== Homo sapiens MBOAT7 (Membrane-bound acylglycerophosphatidylinositol O-acyltransferase MBOAT7) [Q96N66] (entries 1 to 241 of 964) ==

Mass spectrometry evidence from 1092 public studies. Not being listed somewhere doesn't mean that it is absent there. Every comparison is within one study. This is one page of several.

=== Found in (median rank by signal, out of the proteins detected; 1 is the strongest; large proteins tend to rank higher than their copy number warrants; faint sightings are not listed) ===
  lung microvascular endothelial cells  no. 210 of 4600 (1 study)
  skin mast cells  no. 220 of 2900 (1 study)
  NIH:OVCAR-3 cells  no. 300 of 4900 (1 study)
  adipose tissue mast cells  no. 240 of 3000 (1 study)
  MFM223 and MDA-MB-231 cells  no. 490 of 6900 (1 study)
  intestinal organoid monolayers (Homo sapiens with microbial community)  no. 530 of 6300 (1 study)
  peripheral blood AML blasts  no. 490 of 5500 (1 study)
  jejunal enteroids  no. 580 of 6700 (1 study)
  OVCAR-3 cells  no. 620 of 7300 (3 studies, 590 to 1100)
  AML cells  no. 590 of 6000 (3 studies, 500 to 4000)
  RMG-1 cells  no. 380 of 2500 (1 study)
  peripheral blood leukocytes  no. 520 of 4100 (1 study)
  LX-2 cells  no. 720 of 7300 (2 studies, 470 to 970)
  kidney organoids  no. 550 of 4200 (1 study)
  bile duct  no. 580 of 4600 (1 study)
  AML blasts  no. 650 of 5800 (2 studies, 630 to 670)
  iPSC-derived endothelial cells  no. 700 of 6700 (1 study)
  peripheral blood leukemia cells  no. 660 of 5600 (3 studies, 540 to 940)
  Calu-3 cells  no. 760 of 7400 (2 studies, 610 to 900)
  cholangiocytes  no. 760 of 7500 (1 study)
  monocyte-derived mature dendritic cells (Homo sapiens with Human alphaherpesvirus 1)  no. 550 of 3900 (1 study)
  jejunal enterocytes  no. 700 of 6200 (1 study)
  mature monocyte-derived dendritic cells (Homo sapiens with human herpesvirus 1)  no. 550 of 3800 (1 study)
  mature monocyte-derived dendritic cells  no. 570 of 3800 (1 study)
  interventricular septum  no. 690 of 5400 (1 study)
  brain microvascular endothelial cells  no. 670 of 4900 (5 studies, 620 to 820)
  monocyte-derived mature dendritic cells  no. 600 of 3900 (1 study)
  adrenal gland  no. 780 of 6300 (3 studies, 650 to 1700)
  monocytes (Homo sapiens with Zika virus)  no. 530 of 2800 (1 study)
  liver sinusoidal endothelial cells  no. 820 of 6800 (1 study)
  H226 cells  no. 560 of 3100 (1 study)
  Calu-3 cells (Homo sapiens with Severe acute respiratory syndrome coronavirus 2)  no. 870 of 7400 (4 studies, 500 to 1900)
  mature monocyte-derived dendritic cells (Homo sapiens with human herpesvirus 2)  no. 630 of 3800 (1 study)
  monocyte-derived mature dendritic cells (Homo sapiens with Human alphaherpesvirus 2)  no. 660 of 3900 (1 study)
  blood outgrowth endothelial cells  no. 1000 of 8300 (1 study)
  placental villi (Homo sapiens with Zika virus)  no. 620 of 3200 (1 study)
  HFE145 cells  no. 550 of 2400 (1 study)
  enteroids  no. 910 of 6300 (1 study)
  hepatic stellate cells  no. 910 of 6400 (1 study)
  MEG-01 cells  no. 980 of 7300 (2 studies, 760 to 1200)
  embryo  no. 400 of 1200 (1 study)
  LPS141 cells  no. 950 of 6600 (1 study)
  leukemic stem/progenitor cells  no. 1000 of 7800 (1 study)
  granulosa cells  no. 740 of 4000 (4 studies, 410 to 960)
  placenta barrier model  no. 1000 of 7000 (1 study)
  BEAS-2B cells  no. 880 of 5100 (2 studies, 420 to 1300)
  epithelial cells  no. 650 of 2900 (1 study)
  CaOV3 cells  no. 900 of 5000 (1 study)
  neutrophils  no. 720 of 3200 (3 studies, 660 to 1000)
  fibroblasts  no. 1100 of 6800 (5 studies, 740 to 3700)
  differentiated neurons  no. 720 of 3200 (1 study)
  proximal tubular epithelial cells  no. 1000 of 6400 (1 study)
  substantia nigra  no. 890 of 4800 (3 studies, 700 to 1800)
  AGS cells  no. 940 of 5300 (3 studies, 670 to 1600)
  Hs 578T cells  no. 990 of 5800 (1 study)
  AC16 cells  no. 1100 of 6500 (2 studies, 810 to 1300)
  intermediate monocytes  no. 850 of 4100 (1 study)
  kidney endothelial cells  no. 1200 of 8500 (1 study)
  cytotrophoblast progenitor cells  no. 720 of 2900 (1 study)
  cardiac endothelial cells  no. 1200 of 8400 (1 study)
  mobilized peripheral blood CD34+ cells  no. 1200 of 8300 (1 study)
  placental villi  no. 770 of 3200 (1 study)
  BT-20 cells  no. 1100 of 6000 (2 studies, 830 to 1300)
  RCC4 cells  no. 1100 of 6300 (1 study)
  SK-HEP-1 cells  no. 830 of 3600 (1 study)
  MDA-MB-435 cells  no. 620 of 2000 (1 study)
  PC-3 cells  no. 1000 of 5800 (10 studies, middle half 830 to 1300)
  blood neutrophils  no. 820 of 3500 (10 studies, middle half 660 to 940)
  lung endothelial cells  no. 1300 of 8500 (1 study)
  triple-negative breast cancer cells  no. 670 of 2300 (1 study)
  SK-MEL-2 cells  no. 1100 of 6600 (1 study)
  organotypic epidermis  no. 1200 of 6700 (1 study)
  TT cells  no. 1300 of 8100 (1 study)
  intestinal epithelial cell monolayers  no. 1100 of 5500 (1 study)
  BLM cells  no. 1300 of 7700 (1 study)
  A549 cells (Homo sapiens with Influenza A virus)  no. 1300 of 8600 (3 studies, 570 to 2300)
  HFF-1 cells (Homo sapiens with Human betaherpesvirus 5)  no. 1000 of 5100 (1 study)
  NCI-H1975 cells  no. 1100 of 5500 (2 studies, 770 to 1400)
  adrenal medulla  no. 720 of 2400 (1 study)
  temporal cortex  no. 1000 of 4800 (2 studies, 940 to 1100)
  dentate gyrus  no. 1000 of 4900 (1 study)
  MRC-5 cells (Homo sapiens with Simian adenovirus Y25 with Severe acute respiratory syndrome coronavirus 2)  no. 1100 of 5900 (1 study)
  H1975 cells  no. 810 of 3000 (1 study)
  MRC-5 cells  no. 1100 of 5900 (1 study)
  brain endothelial cells  no. 1400 of 8500 (1 study)
  HUVEC  no. 1200 of 6300 (6 studies, 780 to 1500)
  MOLM-13 cells  no. 1300 of 7600 (2 studies, 970 to 1600)
  N/TERT-1 keratinocytes  no. 1200 of 6900 (1 study)
  amniotic fluid cells  no. 780 of 2700 (1 study)
  umbilical vein endothelial cells  no. 1100 of 5600 (4 studies, 650 to 1600)
  H460 cells  no. 1200 of 6500 (1 study)
  iPSC-derived astrocytes  no. 1300 of 6800 (4 studies, 520 to 2500)
  SW1710 cells  no. 770 of 2500 (1 study)
  podocytes  no. 800 of 2700 (2 studies, 680 to 930)
  iPSC-derived midbrain dopaminergic neurons  no. 1300 of 6800 (2 studies, 1200 to 1300)
  LNCaP cells  no. 1100 of 5000 (8 studies, middle half 970 to 1600)
  olfactory bulb  no. 910 of 3300 (1 study)
  urinary bladder  no. 870 of 3100 (2 studies, 790 to 950)
  H4 cells  no. 1100 of 5100 (1 study)
  RT-112 cells  no. 810 of 2600 (1 study)
  liver metastasis  no. 1300 of 7000 (1 study)
  JHOC-5 cells  no. 1300 of 6900 (2 studies, 1200 to 1500)
  macrophages  no. 970 of 3600 (2 studies, 900 to 1000)
  KM12C cells  no. 1300 of 6800 (1 study)
  SK-MEL-147 cells  no. 1400 of 8000 (1 study)
  MDA-MB-231 cells  no. 1000 of 4100 (33 studies, middle half 800 to 1600)
  liver endothelial cells  no. 1500 of 8400 (1 study)
  dermal fibroblasts  no. 1200 of 5700 (9 studies, middle half 880 to 2000)
  IMR-90 cells  no. 1400 of 7500 (1 study)
  H1944 cells  no. 850 of 2700 (1 study)
  SU.86.86 cells  no. 1500 of 7900 (1 study)
  CD4+ CAR-T cells  no. 1200 of 5100 (1 study)
  NCI-H2030 cells  no. 1200 of 5600 (2 studies, 1100 to 1400)
  NUGC-4 cells  no. 800 of 2300 (1 study)
  maternal-fetal contact region  no. 580 of 1200 (1 study)
  WI-38 cells  no. 850 of 2500 (1 study)
  Tig120 fibroblasts  no. 1000 of 3500 (1 study)
  OE33 cells  no. 1100 of 4600 (2 studies, 1100 to 1200)
  craniopharyngioma  no. 1000 of 3600 (1 study)
  patient-derived tumoroids  no. 1400 of 6600 (1 study)
  Flp-In T-REx 293 cells  no. 1600 of 8300 (1 study)
  olfactory neuroepithelial cells  no. 930 of 2900 (1 study)
  anterior lens capsule  no. 1300 of 5500 (1 study)
  SK-MEL-28 cells  no. 1400 of 7000 (2 studies, 1300 to 1600)
  U251 cells  no. 1300 of 5400 (3 studies, 920 to 1900)
  Kasumi-1 cells  no. 1300 of 5200 (2 studies, 1200 to 1300)
  A431 cells  no. 1400 of 6200 (4 studies, 1000 to 1600)
  BJ fibroblasts  no. 870 of 2500 (1 study)
  T47D cells  no. 1200 of 4700 (4 studies, 1000 to 2800)
  skin fibroblasts  no. 1100 of 4300 (6 studies, 830 to 5000)
  meningioma  no. 810 of 2100 (1 study)
  bone marrow  no. 1100 of 3800 (2 studies, 660 to 1500)
  ARPE-19 cells  no. 1400 of 6600 (2 studies, 1300 to 1600)
  KM12SM cells  no. 1400 of 6700 (1 study)
  pancreatic stellate cells  no. 1100 of 4200 (1 study)
  pericytes  no. 1400 of 6500 (1 study)
  gastric cancer cell lines  no. 1500 of 7500 (1 study)
  ME-1 cells  no. 1400 of 5800 (1 study)
  exocrine pancreas  no. 1400 of 5800 (2 studies, 1200 to 1600)
  HT-29 cells  no. 1500 of 7500 (5 studies, 150 to 3600)
  astrocytes (Homo sapiens with Severe acute respiratory syndrome coronavirus 2)  no. 1300 of 5600 (1 study)
  astrocytes  no. 1100 of 4000 (3 studies, 440 to 1300)
  LGG275 astrocytoma cells  no. 1300 of 5300 (1 study)
  endometrial organoids  no. 580 of 1100 (1 study)
  Panc-1 cells  no. 1400 of 6200 (6 studies, 510 to 1900)
  iPSC-derived macrophages  no. 1200 of 4500 (4 studies, 360 to 2000)
  A375R cells  no. 1400 of 5600 (1 study)
  aortic endothelial cells  no. 1400 of 6100 (2 studies, 1300 to 1600)
  CD34+ bone marrow cells  no. 1200 of 4100 (1 study)
  colorectal cancer organoids  no. 1400 of 6200 (3 studies, 1200 to 3000)
  coronary artery endothelial cells  no. 1300 of 4800 (1 study)
  skin-derived mast cells  no. 1200 of 4100 (1 study)
  CD4+ T cells  no. 1600 of 7700 (2 studies, 980 to 2300)
  CD8+ T cell clones  no. 980 of 2800 (1 study)
  NLF cells  no. 1100 of 3600 (1 study)
  EA.hy926 cells  no. 1600 of 7900 (2 studies, 1500 to 1800)
  HaCaT cells  no. 1400 of 5800 (5 studies, 1100 to 3600)
  A549 cells (Homo sapiens with Influenza B virus)  no. 1300 of 5300 (1 study)
  LS174T cells  no. 1400 of 6000 (1 study)
  A549 cells  no. 1500 of 6300 (27 studies, middle half 1200 to 1900)
  NBL-S cells  no. 1200 of 3900 (1 study)
  BJ-5ta cells  no. 1500 of 6400 (1 study)
  LS180 cells  no. 2000 of 11000 (1 study)
  cultured cancer cells  no. 1700 of 8300 (1 study)
  monocyte-derived macrophages  no. 1300 of 5000 (8 studies, middle half 1200 to 1700)
  temporal artery  no. 1200 of 4200 (1 study)
  endothelial colony forming cells  no. 1700 of 8300 (1 study)
  ERα-CALUX cells  no. 1300 of 4700 (1 study)
  HBLAK cells  no. 940 of 2400 (1 study)
  A-498 cells  no. 1400 of 5300 (2 studies, 1300 to 1500)
  nasal epithelium ALI culture (Homo sapiens with Severe acute respiratory syndrome coronavirus 2)  no. 1300 of 4300 (1 study)
  MKN45 cells  no. 940 of 2400 (1 study)
  RD cells  no. 1700 of 7700 (2 studies, 1100 to 2300)
  HFF-1 cells  no. 1300 of 4700 (4 studies, 1100 to 1500)
  low-grade serous ovarian cancer cells  no. 1100 of 3400 (1 study)
  prostate tumor xenograft  no. 750 of 1500 (1 study)
  VM-Cub-1 cells  no. 950 of 2400 (1 study)
  glioblastoma cells  no. 1600 of 6400 (5 studies, 970 to 2100)
  nasal epithelium ALI culture  no. 1300 of 4300 (1 study)
  testis  no. 1200 of 3900 (2 studies, 380 to 2100)
  QH cells  no. 1200 of 3500 (1 study)
  KG-1 cells  no. 1500 of 6000 (1 study)
  skeletal muscle myotubes  no. 1200 of 3400 (2 studies, 920 to 1400)
  valve interstitial cells  no. 1700 of 7600 (1 study)
  olfactory mucosa  no. 1100 of 3300 (1 study)
  H441 cells  no. 1700 of 7600 (3 studies, 1700 to 2600)
  DAOY cells  no. 1500 of 5900 (2 studies, 1400 to 1700)
  jejunal mucosa  no. 1600 of 6400 (1 study)
  pancreatic cancer cells  no. 1600 of 6300 (3 studies, 1300 to 2000)
  SW480 cells  no. 1700 of 6900 (7 studies, 700 to 3300)
  bladder cancer cell lines  no. 1400 of 4900 (1 study)
  Ishikawa cells  no. 1500 of 5400 (2 studies, 1100 to 1800)
  OE19 cells  no. 1200 of 3200 (1 study)
  U2OS cells  no. 1400 of 4800 (20 studies, middle half 1000 to 2100)
  MCF10A cells  no. 1600 of 6300 (7 studies, 1300 to 3800)
  HMC3 cells  no. 1800 of 8100 (2 studies, 690 to 2900)
  astrocytes (Homo sapiens with Human immunodeficiency virus 1 with Severe acute respiratory syndrome coronavirus 2)  no. 1500 of 5600 (1 study)
  U-87 MG cells  no. 1500 of 5200 (4 studies, 500 to 2000)
  retinal pigment epithelium  no. 1700 of 7100 (1 study)
  iris  no. 1100 of 2800 (1 study)
  MUTZ-3 cells  no. 1300 of 4200 (1 study)
  VCaP cells  no. 1600 of 6300 (2 studies, 1400 to 1800)
  prostate tumor orthograft (Homo sapiens with Mus musculus)  no. 1100 of 3000 (1 study)
  cardiac microtissue  no. 1200 of 3300 (1 study)
  hepatocyte-like cells  no. 1200 of 3300 (1 study)
  colorectal adenoma  no. 1500 of 5200 (2 studies, 1000 to 1900)
  CD34+ hematopoietic stem/progenitor cells  no. 1700 of 7000 (1 study)
  MDA-MB-415 cells  no. 1300 of 4000 (1 study)
  T cells  no. 1300 of 4200 (6 studies, 980 to 2000)
  COR-L24 cells  no. 1900 of 8500 (1 study)
  ES-2 cells  no. 1500 of 4800 (1 study)
  KGN cells  no. 1300 of 4100 (3 studies, 980 to 1700)
  C-28/I2 cells  no. 1300 of 3800 (1 study)
  telencephalic organoids  no. 1600 of 5900 (1 study)
  monocyte-derived dendritic cells  no. 980 of 2100 (1 study)
  CD8+ CAR-T cells  no. 1700 of 6400 (1 study)
  cancer-associated fibroblasts  no. 1800 of 6700 (2 studies, 1500 to 2000)
  skin tumor  no. 1700 of 6500 (1 study)
  prostate cancer organoids  no. 1800 of 7100 (1 study)
  OV231 cells  no. 1800 of 7200 (1 study)
  OCI-AML5 cells  no. 1700 of 5900 (1 study)
  PSN1 cells  no. 2000 of 8900 (1 study)
  T24 cells  no. 1600 of 5700 (3 studies, 1100 to 2500)
  MO3.13 cells  no. 890 of 1700 (1 study)
  2-cell embryo  no. 1700 of 6100 (1 study)
  head and neck squamous cell carcinoma tumor  no. 2100 of 9200 (1 study)
  NCI-H660 cells  no. 2100 of 9500 (1 study)
  KM12L4a cells  no. 1600 of 5600 (1 study)
  A549 cells (Homo sapiens with Simian adenovirus Y25 with Severe acute respiratory syndrome coronavirus 2)  no. 1800 of 6400 (1 study)
  OVCAR-8 cells  no. 1700 of 6000 (3 studies, 770 to 2700)
  Capan-2 cells  no. 1300 of 3700 (2 studies, 990 to 1700)
  CHME3 cells  no. 1400 of 3800 (1 study)
  trophectoderm stem cells  no. 1200 of 3000 (1 study)
  K562 cells  no. 1700 of 6200 (17 studies, middle half 950 to 2400)
  UT-7 cells  no. 1700 of 5900 (1 study)
  786-O cells  no. 770 of 1200 (2 studies, 110 to 1400)
  brainstem  no. 1400 of 4000 (1 study)
  bone marrow mesenchymal stromal cells  no. 1600 of 4800 (2 studies, 990 to 2100)
  low-density neutrophils  no. 1300 of 3200 (1 study)
  H292 cells  no. 920 of 1700 (1 study)
  colon goblet cells  no. 1800 of 6800 (1 study)